Title: TG 18:2_44:6

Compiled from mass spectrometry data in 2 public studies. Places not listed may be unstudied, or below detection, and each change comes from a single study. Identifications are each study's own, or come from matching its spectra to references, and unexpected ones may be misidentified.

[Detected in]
liver tumor (Mus musculus); 1 study

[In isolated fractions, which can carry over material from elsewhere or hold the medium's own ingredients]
SH-SY5Y cells, endolysosomes (Homo sapiens); 1 study

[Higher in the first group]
tumor vs adjacent liver, high fat diet with diethylnitrosamine — hepatocellular carcinoma tumor tissue of adult male C57BL/6N mice vs liver of adult male C57BL/6N mice — 5.4x (n=4)